**Phosphorylation sites in fasted mouse liver after hepatocyte-specific Lkb1 deletion**

Livers were taken from adult male mice after an 18-hour fast. In one group the kinase Lkb1 had been deleted from hepatocytes by tamoxifen-induced Cre recombinase; the controls were Cre-negative littermates carrying the same floxed Lkb1 alleles. Lkb1 is a master upstream kinase that activates AMPK and the related AMPK-family kinases, so its loss rewires many signalling pathways that control liver metabolism. However, the study found that Lkb1's suppression of amino acid-driven gluconeogenesis acts independently of AMPK. Phosphopeptides were enriched on titanium dioxide beads from whole-liver digests and quantified without labels.

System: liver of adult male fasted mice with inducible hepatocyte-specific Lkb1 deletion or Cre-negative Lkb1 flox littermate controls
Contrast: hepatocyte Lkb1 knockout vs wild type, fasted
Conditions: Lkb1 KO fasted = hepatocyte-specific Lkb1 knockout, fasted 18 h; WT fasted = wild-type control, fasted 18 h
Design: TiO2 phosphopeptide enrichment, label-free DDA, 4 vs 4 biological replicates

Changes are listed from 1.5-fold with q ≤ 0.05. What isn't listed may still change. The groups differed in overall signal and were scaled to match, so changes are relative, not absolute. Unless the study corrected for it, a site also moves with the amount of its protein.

Of 1809 phosphorylation sites tested, 39 were higher and 89 lower in “Lkb1 KO fasted” than in “WT fasted”.

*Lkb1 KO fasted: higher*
symbol	site	protein id	fold	replicates agreeing
Nomo1	S1123 and/or T1125 and/or Y1129	Q6GQT9	65-fold	4/4
Sec16a	S1242	E9QAT4	21-fold	4/4
Psip1	T269	Q99JF8	9.4-fold	3/3
Ndrg2	T334	Q9QYG0	8-fold	4/4
Gigyf2	S30	Q6Y7W8	5.1-fold	4/4
Mtus1	S1206	Q5HZI1	4.7-fold	4/4
Cobll1	T304	Q3UMF0	4.5-fold	4/4
Eif5b	S191	Q05D44	4.2-fold	3/3
Xrn2	S470	Q9DBR1	3.8-fold	3/3
Sgk2	S10	Q9QZS5	3.6-fold	4/4
Osbp	S380	Q3B7Z2	3.3-fold	4/4
Mapk14	T180 and/or Y182	P47811	3.2-fold	4/4
Erc1	S21	Q99MI1	3.1-fold	3/3
Kif21a	S1671	Q9QXL2	3-fold	4/4
Ppp1r11	S78 and/or S79 and/or T80	Q8K1L5	3-fold	4/4
Sos1	S1078 and/or S1082	Q62245	2.8-fold	4/4
Atf7	T51 and/or T53	Q8R0S1	2.8-fold	4/4
Osbpl11	S179	Q8CI95	2.7-fold	4/4
Cobll1	T328	Q3UMF0	2.7-fold	3/3
Myl9	T19	Q9CQ19	2.2-fold	4/4
Palm	T141 and/or T145	Q9Z0P4	2.1-fold	4/4

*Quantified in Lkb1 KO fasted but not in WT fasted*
gene name	residue	accession	replicates detected
Slc20a2	S385	Q80UP8	4/4
Nelfe	S51	P19426	4/4
Ncor2	S1749	Q9WU42	4/4
Ndrg1	S332	Q62433	4/4
Naca	T159	Q60817	4/4
Larp4b	S587 and/or S595	Q6A0A2	4/4
Msr1	S22	P30204	4/4
Pard3b	S745 and/or S746	Q9CSB4	4/4
Aarsd1	S409	Q3THG9	4/4
Sarg	S397	Q8BI29	4/4
Ddx21	S118	Q9JIK5	4/4
Jmjd1c	S1789	Q69ZK6	4/4
Rasgrf1	S793 and/or S794 and/or T798	P27671	4/4
Nucks1	S144	Q80XU3	4/4
Atf7	S44	Q8R0S1	4/4
Babam2	S15 and/or S19 and/or S20	Q8K3W0	4/4
Efhd2	S76	Q9D8Y0	4/4
Fam83h	S522	Q148V8	4/4

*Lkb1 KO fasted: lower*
gene	residue	accession	fold	replicates agreeing
Prp4k	S366 and/or S368	Q61136	45-fold	2/2
Atp11c	S1105	Q9QZW0	42-fold	4/4
Canx	S582	P35564	18-fold	3/3
Prkd3	S213 and/or S216	Q8K1Y2	16-fold	3/3
Srrm2	T2056	Q8BTI8	15-fold	2/2
Srrm2	T1370	Q8BTI8	15-fold	2/2
Ctnnd1	S268	P30999	12-fold	4/4
Msl2	T449 and/or T451	Q69ZF8	12-fold	4/4
Hal	S648	P35492	12-fold	4/4
Epb41	S543	P48193	12-fold	4/4
Rad54l2	S1168 and/or S1171	Q99NG0	12-fold	2/2
Bclaf1	S289	Q8K019	11-fold	2/2
Slco2b1	S21	Q8BXB6	11-fold	3/3
Acin1	S655	Q9JIX8	10-fold	4/4
Mdh1	S241	P14152	10-fold	2/2
Smarcc2	S304	Q6PDG5	9.5-fold	4/4
Mtfr1l	S100	Q9CWE0	9.2-fold	4/4
Larp1	S498	Q6ZQ58	8.5-fold	4/4
Acly	S455	Q91V92	8.2-fold	2/2
Srrm1	S779	Q52KI8	7.8-fold	4/4
Gatad2a	S110	Q8CHY6	7.6-fold	4/4
Larp1	S494	Q6ZQ58	7.4-fold	4/4
Acin1	S729	Q9JIX8	6.9-fold	4/4
Tjp2	S107	Q9Z0U1	6.6-fold	3/3
Srrm1	S781	Q52KI8	6.5-fold	4/4
Srrm2	S1360	Q8BTI8	6.4-fold	4/4
Abcf1	S225	Q6P542	6.2-fold	2/2
Pdcd4	S94	Q61823	6-fold	4/4
Nsd3	S560	Q6P2L6	5.9-fold	2/2
Irf2bp2	S169	E9Q1P8	5.8-fold	3/3
Gpat3	S68	Q8C0N2	5.7-fold	3/3
Srrm2	S1377	Q8BTI8	5.6-fold	4/4
Tpr	S2141	F6ZDS4	5.3-fold	3/3
Fcho2	S403	Q3UQN2	5.2-fold	4/4
Pml	S17	Q60953	4.9-fold	3/3
Etv6	S22	P97360	4.8-fold	3/3
Srrm1	S461	Q52KI8	4.8-fold	4/4
Apex1	S18	P28352	4.5-fold	2/2
Srrm1	S645 and/or S647	Q52KI8	4.4-fold	4/4
Slc16a1	S213	P53986	4.4-fold	4/4
Dmtn	S226	Q9WV69	4.3-fold	3/3
Srrm2	S775	Q8BTI8	3.7-fold	4/4
Srrm2	S773	Q8BTI8	3.3-fold	4/4
Mief1	S55	Q8BGV8	3.1-fold	3/3
Fip1l1	S487	Q9D824	3.1-fold	3/3
Bnip3l	S119	Q9Z2F7	3-fold	3/3

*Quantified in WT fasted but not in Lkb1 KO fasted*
gene	residue	accession	replicates detected
Ccna2	Y189	P51943	4/4
Srrm2	S1798 and/or T1800	Q8BTI8	4/4
Bnip3	S85	O55003	4/4
Hnrnpu	S247	Q8VEK3	4/4
Eaf1	S165	Q9D4C5	4/4
1110002E22Rik	T1055 and/or S1060	E0CYV9	4/4
Srrm2	S1650	Q8BTI8	4/4
Lmna	S390	P48678	4/4
Acin1	S216	Q9JIX8	4/4
Afdn	S1275	Q9QZQ1	4/4
Ugcg	T72 and/or Y78	O88693	4/4
Thrap3	S669	Q569Z6	4/4
Raf1	S621	Q99N57	4/4
Coq9	S81	Q8K1Z0	4/4
Srrm2	S1077	Q8BTI8	4/4
Akap1	S104	O08715	4/4
Rabep1	T408	O35551	4/4
Ufl1	S458	Q8CCJ3	4/4
Cgn	S445	P59242	4/4
Q3TQI7	S261	Q3TQI7	4/4
Pbrm1	Y696 and/or Y697 and/or T699	Q8BSQ9	4/4
Vcpip1	S993 and/or S997	Q8CDG3	4/4
Fam83h	S1035	Q148V8	4/4
Cdk12	S332 and/or S333	Q14AX6	4/4
Sorbs1	S62	Q62417	4/4
Krt8	S44	P11679	4/4
Nsfl1c	S176	Q9CZ44	4/4
Tns2	S1087	Q8CGB6	4/4
Vasp	S235	P70460	4/4
Sec31a	S520	Q3UPL0	4/4
Sorbs2	S339	Q3UTJ2	4/4
Trp53i11	S14	Q4QQM4	4/4
Bnip3	T66	O55003	4/4
Fip1l1	S483	Q9D824	4/4
Zc3h12a	S332	Q5D1E7	4/4
U2af2	S79	P26369	4/4
Asgr2	S21	P24721	4/4
Pard3	S383	Q99NH2	4/4
Bltp3b	S418	A2RSJ4	4/4
Sltm	S552	Q8CH25	4/4
Larp4b	S721	Q6A0A2	4/4
Ccdc6	S233 and/or S237	D3YZP9	4/4
Dffa	S314	O54786	4/4

Many of the sites lower in knockout liver sit on RNA-binding and splicing proteins, including several SRRM1 and SRRM2 sites, two LARP1 sites, ACIN1, BCLAF1 and THRAP3. Sites on the stress-responsive NDRG1 and NDRG2 proteins, and the activation-loop site of p38 MAPK (Mapk14 T180/Y182), are higher. Site intensities were not corrected for changes in the amount of each protein, and the knockout itself shifts the levels of many liver enzymes.